## SOX11 co-immunoprecipitation versus IgG control in human JeKo-1 mantle cell lymphoma cells

SOX11 is a SoxC-family transcription factor that is normally absent from mature B cells but is aberrantly expressed in most mantle cell lymphomas. JeKo-1 cells, a SOX11-positive mantle cell lymphoma line, were crosslinked with formaldehyde. Proteins were then pulled down with an anti-SOX11 antibody or with non-specific IgG as a control. Crosslinking preserves transient and indirect associations, so co-purifying proteins include indirect and chromatin-bound partners as well as direct binders.

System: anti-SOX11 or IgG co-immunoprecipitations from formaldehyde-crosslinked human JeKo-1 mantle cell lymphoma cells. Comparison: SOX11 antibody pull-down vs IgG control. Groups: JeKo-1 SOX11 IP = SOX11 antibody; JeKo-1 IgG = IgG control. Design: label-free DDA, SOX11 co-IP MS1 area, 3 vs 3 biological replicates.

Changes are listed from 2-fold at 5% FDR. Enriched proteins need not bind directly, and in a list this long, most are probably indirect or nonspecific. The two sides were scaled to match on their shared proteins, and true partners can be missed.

Of 578 proteins compared, 102 were enriched.

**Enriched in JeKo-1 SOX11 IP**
Far upstream element-binding protein 1 (FUBP1): 10-fold, q=0.003; Thyroid hormone receptor-associated protein 3 (THRAP3): 9.6-fold, q=0.002; Splicing factor, proline- and glutamine-rich (SFPQ): 9.5-fold, q=0.002; Far upstream element-binding protein 2 (KHSRP): 9.1-fold, q=0.001; Heterogeneous nuclear ribonucleoprotein U-like protein 1 (HNRNPUL1): 8-fold, q=0.001; Splicing factor 1 (SF1): 7.9-fold, q=0.001; Serine/arginine-rich-splicing factor 10 OS (SRSF10): 7.3-fold, q=0.001; Cleavage and polyadenylation specificity factor subunit 7 (CPSF7): 6.9-fold, q=0.001; Heterogeneous nuclear ribonucleoprotein K OS (HNRNPK): 6.4-fold, q=0.001; Pre-mRNA-processing-splicing factor 8 (PRPF8): 5.9-fold, q=0.002; U2 small nuclear ribonucleoprotein A' (SNRPA1): 5.9-fold, q=0.01; Heterogeneous nuclear ribonucleoprotein L (HNRNPL): 5.9-fold, q=0.001; Heterogeneous nuclear ribonucleoprotein A1 OS (HNRNPA1): 5.7-fold, q=0.001; Bcl-2-associated transcription factor 1 (BCLAF1): 5.7-fold, q=0.009; Non-POU domain-containing octamer-binding protein (NONO): 5.7-fold, q=0.001.
RNA-binding protein 14 (RBM14): 5.6-fold, q=0.02; Matrin-3 (MATR3): 5.5-fold, q=0.001; Heterogeneous nuclear ribonucleoprotein A3 (HNRNPA3): 5.4-fold, q=0.001; Heterogeneous nuclear ribonucleoprotein M (HNRNPM): 5.2-fold, q=0.001; Transcription factor A, mitochondrial (TFAM): 5-fold, q=0.01; Serine/arginine-rich splicing factor 6 (SRSF6): 4.9-fold, q=0.001; Cleavage and polyadenylation-specificity factor subunit 6 OS (CPSF6): 4.5-fold, q=0.03; RNA-binding protein Raly (RALY): 4.5-fold, q=0.001; Splicing factor 3B subunit 1 (SF3B1): 4.5-fold, q=0.001; Beta-catenin-like protein 1 (CTNNBL1): 4.5-fold, q=0.006; Serine/arginine-rich-splicing factor 7 OS (SRSF7): 4.4-fold, q=0.001; Heterogeneous nuclear ribonucleoproteins A2/B1 (HNRNPA2B1): 4.4-fold, q=0.001; TAR DNA-binding protein 43 (Fragment) OS (TARDBP): 4.3-fold, q=0.003; Heterogeneous nuclear ribonucleoprotein R (HNRNPR): 4.2-fold, q=0.007; ELAV-like protein 1 (ELAVL1): 4.2-fold, q=0.004.
Serine/arginine-rich-splicing factor 2 (Fragment) OS (SRSF2): 4.2-fold, q=0.001; Transformer-2 protein homolog beta (TRA2B): 4.2-fold, q=0.001; U5 small nuclear ribonucleoprotein 200 kDa helicase (SNRNP200): 4.1-fold, q=0.002; WD40 repeat-containing protein SMU1 (SMU1): 4-fold, q=0.03; Serine/arginine-rich splicing factor 1 (SRSF1): 4-fold, q=0.001; RNA-binding protein FUS (FUS): 4-fold, q=0.001; ATP-dependent RNA helicase SUPV3L1, mitochondrial (SUPV3L1): 3.9-fold, q=0.02; Transcription intermediary factor 1-beta (TRIM28): 3.9-fold, q=0.002; Small nuclear ribonucleoprotein E (SNRPE): 3.9-fold, q=0.003; Splicing factor U2AF 65 kDa subunit (U2AF2): 3.9-fold, q=0.02; Heterogeneous nuclear ribonucleoprotein U (HNRNPU): 3.9-fold, q=0.002; Heterogeneous nuclear ribonucleoprotein H2 (HNRNPH2): 3.9-fold, q=0.004; Heterogeneous nuclear ribonucleoprotein A/B OS (HNRNPAB): 3.8-fold, q=0.001; Serine/arginine-rich splicing factor 9 (SRSF9): 3.8-fold, q=0.004; Heterogeneous nuclear ribonucleoprotein H3 (HNRNPH3): 3.8-fold, q=0.002.
Small nuclear ribonucleoprotein Sm D1 (SNRPD1): 3.7-fold, q=0.003; RNA-binding protein 39 (RBM39): 3.7-fold, q=0.05; TATA-binding protein-associated factor 2N (TAF15): 3.7-fold, q=0.001; Interleukin enhancer-binding factor 3 (ILF3): 3.6-fold, q=0.003; Heterogeneous nuclear ribonucleoproteins C1/C2 (Fragment) OS (HNRNPC): 3.6-fold, q=0.001; Probable ATP-dependent RNA helicase DDX17 (DDX17): 3.6-fold, q=0.001; Pre-mRNA-processing factor 19 (PRPF19): 3.6-fold, q=0.001; Heterogeneous nuclear ribonucleoprotein A0 (HNRNPA0): 3.5-fold, q=0.01; Serine/arginine-rich splicing factor 3 (SRSF3): 3.5-fold, q=0.001; RNA-binding motif protein, X chromosome (RBMX): 3.4-fold, q=0.003; Eukaryotic initiation factor 4A-III (EIF4A3): 3.4-fold, q=0.001; Pre-mRNA-processing factor 6 (PRPF6): 3.3-fold, q=0.01; Probable ATP-dependent RNA helicase DDX5 OS (DDX5): 3.3-fold, q=0.002; Heterogeneous nuclear ribonucleoprotein H (HNRNPH1): 3.2-fold, q=0.004; ATP-dependent RNA helicase DDX39A (DDX39A): 3.2-fold, q=0.002.
U1 small nuclear ribonucleoprotein 70 kDa (SNRNP70): 3.2-fold, q=0.005; Spliceosome RNA helicase DDX39B (DDX39B): 3.2-fold, q=0.003; Interleukin enhancer-binding factor 2 OS (ILF2): 3.1-fold, q=0.02; FACT complex subunit SPT16 (SUPT16H): 3.1-fold, q=0.01; Protein arginine N-methyltransferase 1 OS (PRMT1): 3.1-fold, q=0.009; Heterogeneous nuclear ribonucleoprotein D0 (HNRNPD): 3.1-fold, q=0.003; Small nuclear ribonucleoprotein-associated proteins B and B' (SNRPB): 3-fold, q=0.008; Transketolase (TKT): 3-fold, q=0.04; DNA replication licensing factor MCM3 (MCM3): 2.9-fold, q=0.01; RNA-splicing ligase RtcB homolog (RTCB): 2.8-fold, q=0.03; DNA replication licensing factor MCM2 (MCM2): 2.8-fold, q=0.007; Flap endonuclease 1 (FEN1): 2.8-fold, q=0.004; Cyclin-dependent kinase 2 (CDK2): 2.7-fold, q=0.01; Apoptosis inhibitor 5 (API5): 2.7-fold, q=0.03; Nucleolin (NCL): 2.7-fold, q=0.01.
Mitotic checkpoint protein BUB3 (Fragment) OS (BUB3): 2.7-fold, q=0.01; Small nuclear ribonucleoprotein Sm D3 (SNRPD3): 2.6-fold, q=0.02; ATP-dependent RNA helicase DDX3X (DDX3X): 2.6-fold, q=0.003; KH domain-containing, RNA-binding, signal transduction-associated protein 1 (KHDRBS1): 2.6-fold, q=0.02; THO complex subunit 4 (ALYREF): 2.6-fold, q=0.007; Cold-inducible RNA-binding protein (CIRBP): 2.5-fold, q=0.02; Cyclin-dependent kinase 1 (CDK1): 2.5-fold, q=0.009; X-ray repair cross-complementing protein 6 (XRCC6): 2.4-fold, q=0.005; ATP-dependent RNA helicase DHX15 (DHX15): 2.4-fold, q=0.02; Poly(rC)-binding protein 1 (PCBP1): 2.3-fold, q=0.004; DNA replication licensing factor MCM6 (MCM6): 2.3-fold, q=0.01; Gamma-interferon-inducible protein 16 (IFI16): 2.3-fold, q=0.007; Poly(rC)-binding protein 2 (Fragment) OS (PCBP2): 2.3-fold, q=0.005; DNA replication licensing factor MCM5 (MCM5): 2.2-fold, q=0.03; RuvB-like 1 (RUVBL1): 2.2-fold, q=0.03.
ATP-dependent RNA helicase A (DHX9): 2.1-fold, q=0.006; RuvB-like 2 (RUVBL2): 2.1-fold, q=0.04; General transcription factor II-I (GTF2I): 2.1-fold, q=0.02; DNA (cytosine-5)-methyltransferase 1 (DNMT1): 2.1-fold, q=0.03; Eukaryotic initiation factor 4A-II OS (EIF4A2): 2.1-fold, q=0.02.

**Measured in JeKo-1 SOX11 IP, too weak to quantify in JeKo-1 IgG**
Transcription factor SOX-11 (SOX11): 3/3 replicates; Deoxynucleoside triphosphate triphosphohydrolase SAMHD1 (SAMHD1): 3/3 replicates; RNA-binding protein with serine-rich domain 1 OS (RNPS1): 3/3 replicates; Transcription factor SOX-4 (SOX4): 3/3 replicates; Splicing factor 3B subunit 4 (SF3B4): 3/3 replicates; Corrinoid adenosyltransferase MMAB (MMAB): 3/3 replicates; Serine/arginine repetitive matrix protein 1 (Fragment) OS (SRRM1): 3/3 replicates.

SOX11 itself, the dNTP hydrolase SAMHD1 and the related SoxC factor SOX4 were found only in the SOX11 pull-down; SOX4 could reflect a shared complex or antibody cross-reactivity. Much of the enrichment consists of splicing factors, SR proteins and hnRNPs. These abundant nuclear RNA-binding proteins often co-purify with crosslinked nuclear baits and need not be direct SOX11 partners.